# SHB SH2 domain-containing adapter protein B in Homo sapiens [Q15464]

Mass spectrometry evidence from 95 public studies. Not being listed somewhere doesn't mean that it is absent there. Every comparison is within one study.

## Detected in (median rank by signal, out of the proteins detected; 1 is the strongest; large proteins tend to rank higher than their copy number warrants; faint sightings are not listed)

• glioma stem cells; #2800 of 7000 (1 study)
• brain; #2100 of 3800 (1 study)
• 2-cell embryo; #2800 of 6100 (1 study)
• LM2 cells; #3400 of 7400 (1 study)
• BT-549 cells; #3400 of 7200 (2 studies, 2800 to 4000)
• iPSC-derived cardiomyocytes; #3200 of 6000 (1 study)
• Hs 578T cells; #3100 of 5500 (1 study)
• A-498 cells; #3800 of 7400 (1 study)
• VL-17A cells; #3700 of 6100 (1 study)
• MDA-MB-468 cells; #4400 of 8800 (2 studies)
• hESC-derived organoids; #4000 of 7200 (1 study)
• LS1034 cells; #4200 of 7900 (1 study)
• SK-MEL-28 cells; #5200 of 11000 (1 study)
• kidney tubular epithelial cells; #4900 of 9200 (1 study)
• germinal vesicle oocytes; #4000 of 6000 (1 study)
• MDA-MB-231 cells; #4400 of 7000 (5 studies, 3600 to 6100)
• HT-1080 cells; #4900 of 8500 (2 studies, 4700 to 5000)
• LS180 cells; #5500 of 11000 (1 study)
• BT-20 cells; #4800 of 8100 (1 study)
• ARPE-19 cells; #4900 of 8300 (1 study)
• MCF-7 cells; #4200 of 6100 (2 studies, 3700 to 4800)
• Panc-1 cells; #5000 of 8400 (3 studies, 3500 to 5600)
• colon cancer cells; #4300 of 6100 (1 study)
• Huh7 cells; #5700 of 11000 (1 study)
• HEK293T cells; #5000 of 8100 (4 studies, 2300 to 6500)
• HepG2 cells; #4700 of 7200 (1 study)
• iPSC-derived dopaminergic neurons; #5300 of 8800 (1 study)
• prostate cancer organoids; #4800 of 7100 (1 study)
• HCT116 cells; #6000 of 11000 (1 study)
• iPSC-derived retinal pigment epithelium; #5100 of 7600 (1 study)
• H441 cells; #5200 of 7600 (1 study)
• A549 cells; #5500 of 8000 (5 studies, 4100 to 6500)
• 1321N1 cells; #6400 of 11000 (1 study)
• A549 cells (Homo sapiens with Influenza A virus); #5800 of 8800 (2 studies, 5700 to 5800)
• SH-SY5Y cells; #5700 of 8400 (1 study)
• endothelial colony forming cells; #5800 of 8300 (1 study)
• HEK293 cells; #6100 of 9000 (4 studies, 3400 to 6200)

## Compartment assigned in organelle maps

• nucleus (UniProt gives cytoplasm and cell membrane); CFBE41o- cells
• plasma membrane; iNeurons

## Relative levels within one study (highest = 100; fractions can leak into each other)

• thyroid cancer cells 100, kidney cancer cell lines 92, pancreas cancer cell lines 83, upper aerodigestive tract cancer cell lines 77, down to haematopoietic and lymphoid cancer cell lines 33
• BT-549 cells 100, HCC70 cells 68, SK-BR-3 cells 46, HCC1937 cells 44, down to HCC1569 cells 35
• BT-549 cells 100, MDA-MB-468 cells 68, SUM185PE cells 67, MDA-MB-231 cells 46, down to HCC2157 cells 25
• HPB-ALL cells 100, ALL-SIL cells 75, A3 cells 75, CCRF-CEM cells 60, down to COG-LL-402h cells 10

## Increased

• cortical organoids (IDMA medium) vs undifferentiated iPSCs — 10-week cortical organoids differentiated from human induced pluripotent stem cells vs human induced pluripotent stem cells (UCLiOO017-A-1 line) — quantified only in IDMA organoid (n=3)
• FBL knockdown vs scrambled control, 48 h — cultured human cells — 1.5× (n=3)
• FBL knockdown vs scrambled control, 96 h — cultured human cells — 1.7× (n=3)
• embryoid body differentiation vs undifferentiated stem cells — embryoid bodies differentiated from human H9 embryonic stem cells vs human H9 embryonic stem cells — 1.5× (n=3)
• embryoid body differentiation vs undifferentiated stem cells — embryoid bodies differentiated from human HS980 embryonic stem cells vs human HS980 embryonic stem cells — 1.4× (n=3)
• hypoxia (1% O2, 1 week) vs normoxia (21% O2) — human HEK293 wild-type cells — 1.8× (n=3)
• elesclomol with CuCl2 vs vehicle (DMSO) — human HT-1080 fibrosarcoma cells — 1.4× (n=3)
• erdafitinib-resistant vs parental — human JMSU1 bladder cancer cells — 2.2× (n=3)
• palbociclib (7 days) vs DMSO, in serum-containing medium — human MDA-MB-231 breast cancer cells — 1.3× (n=2)
• ALKAL2 (24 h) vs untreated — human NB1 neuroblastoma cells — 1.6× (n=2)
• 48 h after enzymatic dissociation vs undissociated monolayer — human induced pluripotent stem cell-derived retinal pigment epithelium monolayers — 1.6× (n=3)
• rosiglitazone vs DMSO (4 days) — in vitro differentiated human SGBS adipocytes — 1.7× (n=4)
• 10 µM TBBPS vs DMSO (4 days) — in vitro differentiated human SGBS adipocytes — 1.8× (n=4)
• 10 µM TBBPS vs DMSO (8 days) — in vitro differentiated human SGBS adipocytes — 1.9× (n=4)

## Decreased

• gefitinib-resistant HCC827/GR vs parental HCC827 — human HCC827 lung adenocarcinoma cells — 1.8× (n=3)
• NCGC-6782 (1 µM, 24 h) vs DMSO — human HT-1080 cells — 1.7× (n=4)
• 10 µM DUBTAC A1 (48 h) vs DMSO — human Huh7 cells — 2.1× (n=3)
• Inflachromene (5 days) vs untreated — proliferative early-passage human IMR90 lung fibroblasts — 1.6× (n=3)
• DMAG-17 (3 days) vs untreated — proliferative early-passage human IMR90 lung fibroblasts — 1.5× (n=3)
• iPSC 201B7 vs parental dermal fibroblasts — human induced pluripotent stem cells 201B7 vs human dermal fibroblasts HDF1388 in culture — quantified only in Fibroblasts (n=3)
• basal-out suspension culture vs Matrigel culture, both in differentiation medium for 6 days — human jejunal enteroids derived from adult stem cells — quantified only in Matrigel enteroids (n=4)
• apical-out suspension culture vs Matrigel culture, both in differentiation medium for 6 days — human jejunal enteroids derived from adult stem cells — quantified only in Matrigel enteroids (n=4)
• A-83-01 vs no inhibitor, both with TGFb — human LX2 hepatic stellate cells — 1.6× (n=3)
• WEHI-092 (10 µM, 24 h) vs DMSO — human MDA-MB-231 breast cancer cells — 1.6× (n=4)
• ALKAL2 with lorlatinib vs ALKAL2 alone, 24 h — human NB1 neuroblastoma cells — 1.6× (n=2)
• MVA infection (12 h) vs mock-infected (12 h) — PMA-differentiated human THP-1 macrophages — 1.5× (n=2)

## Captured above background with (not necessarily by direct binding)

• KRAS G12D PhastID pull-down vs no-bait control — PhastID proximity-labeling streptavidin pull-downs from human A549 cells — 4.5× (n=3)
• KRAS G12V PhastID pull-down vs no-bait control — PhastID proximity-labeling streptavidin pull-downs from human A549 cells — 3.5× (n=3)
• CD9-TurboID vs cytosolic TurboID, 30 min biotin — streptavidin pull-downs of biotinylated proteins from CD9-knockout human A549 lung epithelial cells — quantified only in CD9 uninfected 30 min (n=3)
• CD9-TurboID vs cytosolic TurboID, 240 min biotin — streptavidin pull-downs of biotinylated proteins from CD9-knockout human A549 lung epithelial cells — 22× (n=3)
• HDAC1-FLAG pull-down vs control pull-down — anti-FLAG pull-downs from human HAP1 cells — quantified only in HDAC1-FLAG (n=3)
• Kir2.1 wild-type BioID vs transmembrane control BioID — BirA*-FLAG bait BioID streptavidin pull-downs from human Flp-In T-REx 293 cells — 5× (n=3)
• EPHB6-BirA*-FLAG pull-down vs YFP-BirA*-FLAG control — streptavidin pull-downs from human Flp-In T-REx HEK293 cells expressing BirA* fusion proteins, treated with tetracycline and biotin — 25× (n=3)
• LYN-miniTurbo pull-down vs GFP-miniTurbo, both DMSO — streptavidin pull-downs of miniTurbo proximity labelling in human Flp-In T-REx 293 cells — 4.9× (n=3)
• TurboID-TMEM192 vs cytosolic TurboID-NES, both after starvation and replenishment — streptavidin pull-downs of biotinylated proteins from human Flp-In T-REx 293 cells expressing TurboID fusions — quantified only in TMEM192 replenished (n=3)
• PSMA4-BirA* pull-down vs BirA* alone — streptavidin pull-downs from human HEK293T (Flp-In T-REx 293) cells with tetracycline-induced expression of the biotin ligase BirA*, grown with biotin — 2.4× (n=4)
• TurboID::SQSTM1 pull-down vs TurboID alone — streptavidin pull-downs of biotinylated proteins from human HEK-293T cells transduced with lentiviral constructs — 3.4× (n=4)
• EPHA2-BirA*-FLAG BioID vs YFP-BirA*-FLAG control — streptavidin pull-downs from human HEK293 T-REx cells expressing BirA*-FLAG fusions, induced with tetracycline and treated with biotin — 19× (n=3)
• HBc-HA pull-down vs empty vector control pull-down — anti-HA pull-downs from human HepG2-NTCP cells transfected with empty vector or HA-tagged hepatitis B virus core protein — 4.7× (n=3)

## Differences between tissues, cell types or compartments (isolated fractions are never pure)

• ductal organoids vs exocrine tissue — Homo sapiens — quantified only in Ductal organoids (n=2)

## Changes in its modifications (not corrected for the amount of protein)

• S10 phosphorylation (Q15464): DYRK1B-SFB overexpression (doxycycline, 36 h) vs DYRK1B control line — human RPE1 epithelial cells — 1.7× lower (n=2)
• S166 phosphorylation (Q15464): 10% serum (10 min) vs untreated — human HepG2 cells — 4.9× lower (n=4)
• S18 phosphorylation (Q15464): 10% serum (10 min) vs untreated — human HepG2 cells — 2.8× lower (n=4)
• S190 phosphorylation (Q15464): 10% serum (10 min) vs untreated — human BT-474 cells — 6.9× lower (n=4)
• S190 phosphorylation (Q15464): 10% serum (10 min) vs untreated — human ML-1 cells — 3.6× higher (n=4)
• S190 phosphorylation (Q15464): cisplatin for 24 h vs untreated, V5 control cells — human OVCAR5 ovarian cancer cells — quantified only in V5 cisplatin 24h (n=4)
• S211 phosphorylation (Q15464): 10% serum (10 min) vs untreated — human cardiac myocytes (HCM) in culture — 2.2× lower (n=4)
• S211 phosphorylation (Q15464): 10% serum (10 min) vs untreated — human DLD-1 cells — 1.8× lower (n=4)
• S211 phosphorylation (Q15464): PIM3 overexpression vs control — human liver cancer cells — 2.2× higher (n=3)
• S247 phosphorylation (Q15464): clustered ephrin-A1-Fc (20 min) vs Fc control — human PC-3 prostate cancer cells, serum-starved overnight — 4.1× higher (n=4)
• S286 and/or S289 phosphorylation (Q15464): USP7 inhibitor (2 h) vs untreated — human retinal pigment epithelial cells — 2.3× higher (n=3)
• S286 and/or S289 phosphorylation (Q15464): USP7 inhibitor (4 h) vs untreated — human retinal pigment epithelial cells — 3.6× higher (n=2)
• S286 and/or S289 phosphorylation (Q15464): okadaic acid vs untreated — human retinal pigment epithelial cells — 2.8× higher (n=3)
• S310 phosphorylation (Q15464): regorafenib, selumetinib, vemurafenib and GDC-0994 combination vs vehicle — human SW620 colorectal carcinoma cells — 4× lower (n=2)
• S310 phosphorylation (Q15464): MRTX1257 (72 h) vs DMSO — human SW837 colorectal cancer cells — 1.3× lower (n=4)
• S317 phosphorylation (Q15464): cisplatin for 24 h vs untreated, V5-CT45 cells — human OVCAR5 ovarian cancer cells — 2.2× higher (n=4)
• S317 phosphorylation (Q15464): DYRK1A(WT)-SFB overexpression vs parental — human RPE-1 retinal pigment epithelial cells — 1.4× lower (n=4)
• S362 phosphorylation (Q15464): 4 days vs 0 min of differentiation — human pluripotent stem cells differentiating into cerebral organoids — 1.9× lower (n=4)
• S362 phosphorylation (Q15464): 8 days vs 0 min of differentiation — human pluripotent stem cells differentiating into cerebral organoids — 1.7× lower (n=4)
• S365 phosphorylation (Q15464): MRTX1257 (24 h) vs DMSO — human SW837 colorectal cancer cells — 1.6× lower (n=4)
• S388 phosphorylation (Q15464): 10% serum (10 min) vs untreated — human BT-474 cells — 1.5× higher (n=4)
• S388 phosphorylation (Q15464): Salmonella infection (30 min) vs uninfected — human HCT116 cells — 1.5× lower (n=3)
• S388 phosphorylation (Q15464): Salmonella infection (2 h) vs uninfected — human HCT116 cells — 1.8× lower (n=3)
• S388 phosphorylation (Q15464): cisplatin for 24 h vs untreated, V5 control cells — human OVCAR5 ovarian cancer cells — 1.7× lower (n=4)
• S388 phosphorylation (Q15464): USP7 inhibitor (4 h) vs untreated — human retinal pigment epithelial cells — 1.3× lower (n=2)
• S388 phosphorylation (Q15464): DYRK1B-SFB overexpression (doxycycline, 36 h) vs DYRK1B control line — human RPE1 epithelial cells — 1.5× lower (n=2)
• T172 phosphorylation (Q15464): 10% serum (10 min) vs untreated — human cardiac myocytes (HCM) in culture — 3.6× lower (n=4)
• T172 phosphorylation (Q15464): 10% serum (10 min) vs untreated — human DLD-1 cells — 3.9× lower (n=4)
• Y114 phosphorylation (Q15464): 10% serum (10 min) vs untreated — human DLD-1 cells — 1.9× lower (n=4)
• Y114 phosphorylation (Q15464): regorafenib, selumetinib, vemurafenib and GDC-0994 combination vs vehicle — human SW620 colorectal carcinoma cells — 2.6× lower (n=2)
• Y246 phosphorylation (Q15464): hypoxia and glucose deprivation vs normoxia and glucose-replete — human 5637 bladder cancer cells — quantified only in 5637 normoxia (n=3)
• Y246 phosphotyrosine (Q15464): dasatinib (2 h) vs untreated — human 786-O renal cell carcinoma cells — 18× lower (n=2)
• Y246 phosphorylation (Q15464): osimertinib-resistant AZR3 vs sensitive parental, both DMSO-treated — human H1975 lung adenocarcinoma cells — 5.7× lower (n=3)
• Y246 phosphorylation (Q15464): osimertinib-resistant AZR4 vs sensitive parental, both DMSO-treated — human H1975 lung adenocarcinoma cells — 3× lower (n=3)
• Y246 phosphorylation (Q15464): clustered ephrin-A1-Fc (20 min) vs Fc control — human PC-3 prostate cancer cells, serum-starved overnight — 5× higher (n=4)
• Y246 phosphorylation (Q15464): 4 days vs 0 min of differentiation — human pluripotent stem cells differentiating into cerebral organoids — 1.9× lower (n=4)
• Y246 phosphorylation (Q15464): 8 days vs 0 min of differentiation — human pluripotent stem cells differentiating into cerebral organoids — 1.7× lower (n=4)
• Y246 phosphorylation (Q15464): Src expression vs mock — human SW620 colon cancer cells transduced with retroviral vectors — 7.5× lower (n=2)
• Y246 phosphorylation (Q15464): MRTX1257 (24 h) vs DMSO — human SW837 colorectal cancer cells — 1.6× lower (n=4)
• Y246 phosphotyrosine (Q15464): BTK L528W vs wild-type BTK, both DMSO-treated — human TMD8 lymphoma cells expressing BTK — 2.1× higher (n=2)
• Y246 phosphotyrosine (Q15464): pirtobrutinib vs DMSO in wild-type BTK cells — human TMD8 lymphoma cells expressing BTK — 2.1× higher (n=2)
• Y246 phosphotyrosine (Q15464): ETC-159 (56 h) vs vehicle — orthotopic xenograft tumours of human HPAF-II pancreatic cancer cells in NSG mice — 2.3× higher (n=5)
• Y268 phosphorylation (Q15464): 10% serum (10 min) vs untreated — human cardiac myocytes (HCM) in culture — 4.3× higher (n=4)
• Y268 phosphorylation (Q15464): 10% serum (10 min) vs untreated — human DLD-1 cells — 1.6× higher (n=4)
• Y268 phosphorylation (Q15464): osimertinib-resistant AZR3 vs sensitive parental, both DMSO-treated — human H1975 lung adenocarcinoma cells — 5.3× lower (n=3)
• Y268 phosphorylation (Q15464): osimertinib-resistant AZR4 vs sensitive parental, both DMSO-treated — human H1975 lung adenocarcinoma cells — 2.3× lower (n=3)
• Y268 phosphorylation (Q15464): regorafenib, selumetinib, vemurafenib and GDC-0994 combination vs vehicle — human SW620 colorectal carcinoma cells — 13× lower (n=2)
• Y297 phosphorylation (Q15464): regorafenib, selumetinib, vemurafenib and GDC-0994 combination vs vehicle — human SW620 colorectal carcinoma cells — 4× lower (n=2)
• Y336 phosphorylation (Q15464): regorafenib, selumetinib, vemurafenib and GDC-0994 combination vs vehicle — human SW620 colorectal carcinoma cells — 3.3× lower (n=2)
• Y444 phosphotyrosine (Q15464): ETC-159 (56 h) vs vehicle — orthotopic xenograft tumours of human HPAF-II pancreatic cancer cells in NSG mice — 2.3× lower (n=5)